# Homo sapiens WDR46 (WD repeat-containing protein 46) (entries 1 to 281 of 563)

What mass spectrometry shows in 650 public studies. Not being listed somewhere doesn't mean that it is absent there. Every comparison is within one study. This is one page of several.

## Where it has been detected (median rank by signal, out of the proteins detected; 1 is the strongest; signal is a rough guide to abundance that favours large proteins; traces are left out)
OV231 cells — #570 of 7200 (1 study)
PEO1 cells — #600 of 6300 (1 study)
A375R cells — #610 of 5600 (1 study)
RCC4 cells — #750 of 6300 (1 study)
CHP-212 cells — #470 of 1900 (1 study)
RC-K8 cells — #980 of 7800 (1 study)
Flp-In T-REx 293 cells — #1200 of 8300 (1 study)
giant cell tumor of bone cells — #1100 of 7000 (1 study)
iPSC-derived cardiomyocyte differentiation culture — #910 of 4400 (1 study)
KYSE-270 cells — #1300 of 8300 (1 study)
TIG-3 cells — #1200 of 6700 (1 study)
pancreatic cancer cells — #1100 of 6300 (3 studies, 740 to 2300)
LGG275 astrocytoma cells — #1100 of 5300 (1 study)
N/TERT-1 keratinocytes — #1200 of 6900 (1 study)
OV81.2 cells — #1200 of 7200 (1 study)
SU.86.86 cells — #1300 of 7900 (1 study)
proximal tubular epithelial cells — #1200 of 6400 (1 study)
LS180 cells — #1600 of 11000 (1 study)
293T cells (Homo sapiens with Severe acute respiratory syndrome coronavirus 2) — #1300 of 7600 (1 study)
cultured breast cell line — #1300 of 6900 (1 study)
HCT-15 cells — #1200 of 5400 (1 study)
MD55A3 cells — #1400 of 7700 (1 study)
D283 Med cells — #1600 of 9600 (1 study)
SNU-C5 cells (Homo sapiens with Escherichia coli) — #1600 of 9100 (1 study)
Hep3B2.1-7 cells — #1400 of 6600 (1 study)
DAOY cells — #1500 of 7000 (1 study)
fibroblasts (Homo sapiens with Human betaherpesvirus 5) — #1400 of 6900 (1 study)
blastocyst — #1300 of 5800 (1 study)
SNU-C5 cells — #1600 of 8000 (1 study)
PSN1 cells — #1700 of 8900 (1 study)
OVCAR-3 cells — #1700 of 8700 (2 studies, 880 to 2600)
1321N1 cells — #1900 of 11000 (1 study)
osteosarcoma cells — #1600 of 7100 (1 study)
SK-N-BE(2) cells — #1400 of 5600 (1 study)
2-cell embryo — #1500 of 6100 (1 study)
cultured cancer cells — #1800 of 8300 (1 study)
SK-N-BE(2) cells (Homo sapiens with Human alphaherpesvirus 3) — #1400 of 5600 (1 study)
SW480 and SW620 cells — #1200 of 3700 (1 study)
H460 cells — #1300 of 4800 (2 studies, 1200 to 1500)
NALM-6 cells — #1800 of 8100 (1 study)
BE(2)-C cells — #1700 of 7400 (1 study)
HT-29 cells — #1700 of 7500 (5 studies, 1100 to 4200)
A549 cells (Homo sapiens with Human adenovirus C serotype 5) — #1500 of 5600 (1 study)
bone marrow mesenchymal stem cells — #1700 of 7100 (1 study)
HAP1 cells — #1700 of 7100 (10 studies, middle half 1300 to 3000)
293T cells — #1500 of 5400 (2 studies, 1300 to 1700)
Hs 578T cells — #1600 of 5800 (1 study)
KBM-7 cells — #1800 of 7500 (1 study)
OCI-Ly1 cells — #1900 of 7900 (1 study)
SNU-423 cells — #1700 of 6600 (1 study)
germinal vesicle oocytes — #1600 of 6000 (1 study)
Huh7 cells (Homo sapiens with MERS coronavirus) — #1800 of 6900 (1 study)
OMM2.3 cells — #1200 of 3300 (1 study)
LNCaP AI cells — #1800 of 6700 (1 study)
Huh7 cells (Homo sapiens with Severe acute respiratory syndrome coronavirus 2) — #1700 of 5900 (2 studies, 1400 to 1900)
SK-MEL-28 cells — #1800 of 7000 (2 studies, 1500 to 2200)
SK-MEL-147 cells — #2000 of 8000 (1 study)
HCT116 cells — #1700 of 5600 (30 studies, middle half 1400 to 2100)
MEG-01 cells — #1900 of 7300 (2 studies, 1800 to 2000)
prostate tumor orthograft (Homo sapiens with Mus musculus) — #1200 of 3000 (1 study)
H1299 cells — #2000 of 7500 (2 studies, 1600 to 2300)
ERα-CALUX cells — #1600 of 4700 (1 study)
MIA PaCa-2 cells — #1800 of 6100 (9 studies, middle half 1500 to 1900)
HL-60 cells — #1700 of 5500 (4 studies, 1100 to 2600)
SK-N-SH cells (Homo sapiens with Severe acute respiratory syndrome coronavirus 2) — #1600 of 4600 (1 study)
KMS-34 cells — #1600 of 4700 (1 study)
JJN-3 cells — #2100 of 8400 (1 study)
A549 cells (Homo sapiens with Influenza A virus) — #2200 of 8600 (3 studies, 770 to 3300)
Huh7 cells — #2000 of 7400 (9 studies, middle half 1500 to 2800)
AC16 cells (Homo sapiens with Severe acute respiratory syndrome coronavirus 2) — #1600 of 4400 (1 study)
KCNR cells — #2200 of 8700 (1 study)
TEX cells — #2000 of 6800 (1 study)
1BR3-hTERT cells — #2100 of 7400 (1 study)
Kasumi-1 cells — #1700 of 5200 (2 studies, 1300 to 2200)
Calu-3 cells (Homo sapiens with Severe acute respiratory syndrome coronavirus 2) — #2100 of 7400 (3 studies, 1800 to 3200)
H9 embryonic stem cells — #1600 of 4600 (1 study)
SK-BR-3 cells — #1800 of 5600 (1 study)
induced pluripotent stem cells — #2100 of 7700 (14 studies, middle half 1900 to 2300)
RKO cells — #1700 of 4700 (8 studies, middle half 1300 to 1800)
embryonic stem cells — #2100 of 7100 (6 studies, 1100 to 3100)
MCF10A cells — #2000 of 6800 (6 studies, 1500 to 3200)
HT-1080 cells — #1800 of 5000 (5 studies, 1500 to 3000)
RH36 cells — #1600 of 4300 (1 study)
CD4+ T cells — #2200 of 7700 (2 studies, 740 to 3700)
OE33 cells — #1900 of 5500 (1 study)
HFFF2 cells (Homo sapiens with Human betaherpesvirus 5) — #2100 of 6800 (1 study)
PLB-985 cells — #2000 of 5900 (1 study)
low-grade serous ovarian cancer cells — #1500 of 3400 (1 study)
neuroblastoma cells — #1600 of 3800 (1 study)
hESC-derived organoids — #2200 of 7200 (1 study)
glioblastoma cells — #2200 of 7200 (1 study)
HEL92.1.7 cells — #2000 of 5800 (1 study)
U1 cells (Homo sapiens with Human immunodeficiency virus 1) — #2100 of 6400 (1 study)
SIG-M5 cells — #2000 of 5800 (1 study)
K562 cells — #2100 of 6200 (17 studies, middle half 1800 to 2400)
MO3.13 cells — #1300 of 2400 (2 studies, 980 to 1600)
Calu-3 cells — #2300 of 7400 (2 studies, 1500 to 3100)
KM12 cells — #2000 of 5500 (2 studies, 1600 to 2300)
MDA-MB-468 cells — #2100 of 6200 (4 studies, 1700 to 2800)
MFM223 and MDA-MB-231 cells — #2200 of 6900 (1 study)
K029A cells — #2200 of 6600 (1 study)
CHLA-266 cells — #1400 of 2700 (1 study)
SCC13 cells — #1800 of 4400 (1 study)
HCCLM3 cells — #2100 of 5800 (1 study)
cancer-associated fibroblasts — #2200 of 6700 (2 studies, 970 to 3500)
A431 cells — #2400 of 8000 (2 studies, 2200 to 2700)
gastric cancer cell lines — #2400 of 7500 (1 study)
QBI-293 cells — #2300 of 7000 (1 study)
T-REx-293 cells — #2300 of 7100 (2 studies, 1900 to 2700)
BLM cells — #2400 of 7700 (1 study)
SW620 cells — #2300 of 7200 (2 studies, 2000 to 2700)
OCI-AML5 cells — #2100 of 5900 (1 study)
LM2 cells — #2400 of 7400 (1 study)
SH-SY5Y cells — #2400 of 7500 (11 studies, middle half 2000 to 3300)
HSC-6 cells — #1600 of 3200 (1 study)
KG-1a cells — #2200 of 6000 (1 study)
JeKo-1 cells — #2100 of 5500 (1 study)
SW1990 cells — #2400 of 7000 (1 study)
fibroblasts — #2400 of 7000 (4 studies, 1900 to 3000)
SKOV3-IP1 cells — #2300 of 6300 (1 study)
Jurkat cells — #2400 of 7000 (8 studies, middle half 2300 to 2700)
SUM159PT cells — #2100 of 5600 (6 studies, 920 to 3000)
Ramos cells — #2100 of 5400 (2 studies, 1600 to 2600)
Merkel cell carcinoma xenograft tumor (Homo sapiens with Mus musculus) — #2900 of 11000 (1 study)
valve interstitial cells — #2500 of 7600 (1 study)
MEL202 R625G-DEG cells — #2500 of 7900 (1 study)
HEK293T cells — #2200 of 5700 (29 studies, middle half 1600 to 2600)
Caco-2 cells — #2200 of 5900 (2 studies, 2200 to 2300)
LS174T cells — #2200 of 6000 (1 study)
BT-20 cells — #2600 of 8100 (1 study)
MDA-MB-231 cells — #2100 of 5600 (19 studies, middle half 1800 to 2600)
kidney tubular epithelial cells — #2800 of 9200 (1 study)
LUHMES cells — #2000 of 4700 (2 studies, 1600 to 2400)
NCI-H929 cells — #2700 of 8500 (1 study)
kidney organoids — #1900 of 4200 (1 study)
HD-MB03 cells — #1900 of 4300 (2 studies, 1500 to 2300)
peripheral blood AML blasts — #2200 of 5500 (1 study)
NCI-H1975 cells — #2600 of 7900 (1 study)
LS1034 cells — #2600 of 7900 (1 study)
MCF7-TR cells — #1600 of 3100 (1 study)
SW480 cells — #2400 of 6700 (8 studies, middle half 2100 to 2700)
RPMI-8226 cells — #2300 of 6200 (2 studies, 1800 to 2800)
prostate cancer cells — #2700 of 8400 (2 studies, 2000 to 3400)
HepG2 cells — #2300 of 6200 (15 studies, middle half 2000 to 2800)
KG-1 cells — #2300 of 6000 (1 study)
trophectoderm-like cells — #2800 of 8600 (1 study)
OVCAR-8 cells — #2400 of 6300 (2 studies, 1900 to 2800)
iPS cells — #2500 of 7100 (2 studies, 2300 to 2700)
HPNE cells — #2100 of 4900 (1 study)
tumor pericytes — #2200 of 5600 (1 study)
hCMEC/D3 cells — #2200 of 5500 (2 studies, 2000 to 2400)
451Lu cells — #1900 of 4000 (1 study)
iPSC-derived cardiac cells — #2500 of 6800 (1 study)
MCF7 and T47D cells — #2600 of 7400 (1 study)
HEK293 cells — #2500 of 6800 (29 studies, middle half 1800 to 2800)
pluripotent stem cells — #2300 of 5600 (1 study)
HaCaT cells (Homo sapiens with Human alphaherpesvirus 1) — #2300 of 5800 (1 study)
HMy2.C1R cells — #2700 of 7700 (1 study)
LM3 cells — #2200 of 5300 (1 study)
iPSC-derived neurons — #2600 of 7500 (4 studies, 1600 to 4600)
U2OS cells — #2400 of 6100 (12 studies, middle half 2000 to 2800)
SW1463 cells — #2800 of 8600 (1 study)
Huh7 cells (Homo sapiens with SARS coronavirus) — #2400 of 6500 (1 study)
LP-1 cells — #2800 of 8100 (1 study)
GP2d cells — #2400 of 6200 (1 study)
embryoid bodies — #2600 of 7200 (1 study)
SKM-1 cells — #2400 of 6000 (1 study)
T cells — #1900 of 4000 (1 study)
HFFF-TERT fibroblasts — #2600 of 6900 (2 studies, 2300 to 2900)
TT cells — #2800 of 8100 (1 study)
lung microvascular endothelial cells — #2100 of 4600 (1 study)
HFFF2 cells — #2600 of 6700 (1 study)
MDA-MB-435 cells — #1400 of 2000 (1 study)
OCI-AML2 cells — #2300 of 5200 (2 studies, 2000 to 2500)
urothelial cells — #2700 of 7500 (1 study)
mesenchymal stem cells — #2600 of 6900 (2 studies, 1700 to 3500)
MOLM-13 cells — #2200 of 4800 (4 studies, 1200 to 2800)
VL-17A cells — #2500 of 6100 (1 study)
liver sinusoidal endothelial cells — #2600 of 6800 (1 study)
EGI-1 cells — #2400 of 5800 (1 study)
peripheral blood leukemia cells — #2400 of 5600 (3 studies, 2400 to 3200)
SD-1 cells — #2400 of 5700 (1 study)
MDA-MB-231-LM2 cells — #2400 of 5600 (1 study)
breast — #2500 of 5900 (1 study)
SCC-25 cells — #1800 of 3300 (1 study)
A549 cells (Homo sapiens with Severe acute respiratory syndrome coronavirus 2) — #2500 of 6000 (2 studies, 2400 to 2600)
brain microvascular endothelial cells — #2600 of 6500 (2 studies, 2400 to 2800)
SK-MEL-2 cells — #2600 of 6600 (1 study)
OCI-AML3 cells — #2100 of 4300 (3 studies, 1500 to 2600)
Caco-2 cells (Homo sapiens with Severe acute respiratory syndrome coronavirus 2) — #2300 of 5100 (4 studies, 1600 to 3000)
skin tumor — #2600 of 6500 (1 study)
HEL cells — #2400 of 5500 (1 study)
A549 cells — #2600 of 6400 (21 studies, middle half 2000 to 3000)
HFFF-TERT fibroblasts (Homo sapiens with human cytomegalovirus) — #2500 of 5800 (1 study)
DLD-1 cells — #2200 of 4600 (7 studies, 680 to 2900)
HFFF-TERT fibroblasts (Homo sapiens with Vaccinia virus) — #2700 of 6900 (2 studies, 2400 to 3100)
SF188 cells — #1700 of 2800 (1 study)
H1975 cells — #1800 of 3000 (1 study)
A375 cells — #2600 of 6100 (11 studies, middle half 1800 to 2800)
A673 cells — #2600 of 5900 (2 studies, 1700 to 3400)
NB4 cells — #2600 of 6000 (1 study)
PC-3 and PC-3M cells — #1700 of 2600 (1 study)
COR-L24 cells — #3100 of 8500 (1 study)
RD cells — #2900 of 7700 (2 studies, 2400 to 3500)
MAST109 cells — #3100 of 8700 (1 study)
urothelial cells (Homo sapiens with BK polyomavirus) — #2900 of 7500 (1 study)
U937 cells — #2600 of 5800 (5 studies, 1300 to 2900)
HPAF-II cells — #2400 of 4900 (1 study)
22Rv1 cells — #2500 of 5600 (6 studies, 1600 to 4300)
luminal progenitor cells — #2600 of 5800 (1 study)
HUVEC-CS cells — #2600 of 5900 (1 study)
BT-474 cells — #3000 of 7700 (2 studies, 2700 to 3200)
hTERT RPE-1 cells — #2900 of 7100 (3 studies, 2500 to 4100)
SK-N-BE(2)-C cells — #2300 of 4700 (1 study)
iPSC-derived cardiomyocytes — #3100 of 8600 (2 studies, 3000 to 3300)
UT-7 cells — #2600 of 5900 (1 study)
AML cells — #2600 of 6000 (3 studies, 2400 to 2700)
stem cell-derived cerebral organoids — #2500 of 5600 (1 study)
colon cancer cells — #2700 of 6100 (1 study)
NCI-H1568 cells — #2900 of 7200 (1 study)
MelJuSo cells — #2400 of 5000 (2 studies, 2200 to 2700)
CD34+ hematopoietic stem/progenitor cells — #2900 of 7000 (1 study)
cancer cell lines — #2900 of 6900 (2 studies, 2700 to 3000)
HaCaT cells — #3000 of 7700 (2 studies, 2400 to 3600)
EOL-1 cells — #2600 of 5900 (1 study)
CuFi-5 cells — #2100 of 3700 (1 study)
ME-1 cells — #2600 of 5800 (1 study)
Patu-T cells — #1800 of 2800 (1 study)
Panc-1 cells — #2800 of 6600 (5 studies, 2000 to 3700)
limbal epithelial stem cells — #2200 of 4100 (1 study)
HPAC cells — #2700 of 6100 (1 study)
dermal microvascular endothelial cells — #2800 of 6500 (1 study)
T-ALL cells — #3000 of 7500 (1 study)
fibroblasts (Homo sapiens with Murine respirovirus) — #3000 of 7300 (1 study)
brainstem organoids — #1900 of 3000 (1 study)
naive pluripotent stem cells — #2300 of 4300 (1 study)
143B cells — #2400 of 4500 (1 study)
AsPC-1 cells — #2900 of 6700 (1 study)
A549-ACE2 cells (Homo sapiens with Severe acute respiratory syndrome coronavirus 2) — #2700 of 5700 (3 studies, 2300 to 3900)
NCI-H23 cells — #2800 of 6100 (2 studies, 2400 to 3200)
induced neurons — #3100 of 7600 (3 studies, 2800 to 4000)
OPM-2 cells — #3200 of 8100 (1 study)
lentoid bodies — #3300 of 8700 (1 study)
OCI cells — #1900 of 2900 (1 study)
osteoblasts — #3000 of 7100 (1 study)
A1847 cells — #2400 of 4400 (1 study)
RS4;11 cells — #2700 of 5800 (1 study)
HBEC3-KT cells — #2400 of 4600 (1 study)
WM239A cells — #3100 of 7200 (1 study)
PL-21 cells — #2700 of 5700 (1 study)
iPSC-derived astrocytes — #3000 of 6900 (3 studies, 1700 to 3000)
Burkitt lymphoma tumor — #2500 of 4900 (1 study)
THP-1 cells — #2800 of 6100 (10 studies, middle half 2100 to 3300)
induced regulatory T cells — #2200 of 3500 (1 study)
MV4-11 cells — #2900 of 6300 (4 studies, 2400 to 3800)
MCF7 cells — #3000 of 6500 (14 studies, middle half 2400 to 3500)
SK-HEP-1 cells — #2200 of 3600 (1 study)
iPSC-derived cardioids — #2500 of 4600 (1 study)
MM6 cells — #2800 of 5900 (1 study)
OKF6/TERT1 cells — #2400 of 4100 (1 study)
NLF cells — #2200 of 3600 (1 study)
H4 cells — #2700 of 5100 (1 study)
NBL-S cells — #2300 of 3900 (1 study)
A549-ACE2 cells — #2800 of 5700 (3 studies, 2200 to 3700)
acute myeloid leukemia cells — #2500 of 4300 (1 study)
SET-2 cells — #2900 of 5900 (1 study)
BT-549 cells — #3200 of 7200 (2 studies, 2100 to 4300)
HFF-1 cells (Homo sapiens with Human betaherpesvirus 5) — #2700 of 5100 (1 study)
CD4+CCR6+ T cells — #2700 of 5000 (1 study)
NCI-H2030 cells — #2900 of 5600 (2 studies, 2800 to 2900)
fibroblasts (Homo sapiens with human cytomegalovirus) — #3100 of 6600 (1 study)
A2780 cells — #3300 of 7600 (2 studies, 2400 to 4200)
PC-3 cells — #3100 of 6600 (6 studies, 2000 to 4100)
Panc 10.05 cells — #2900 of 5500 (1 study)
VCaP cells — #3100 of 6300 (2 studies, 2400 to 3700)
CD8+ CAR-T cells — #3100 of 6400 (1 study)
iPSC-derived macrophages — #3700 of 9100 (1 study)
ARPE-19 cells — #3200 of 6600 (2 studies, 3000 to 3300)
C3A cells — #2300 of 3400 (1 study)
AML blasts — #3000 of 5800 (2 studies)
NB1 cells — #3600 of 8300 (2 studies, 3300 to 3800)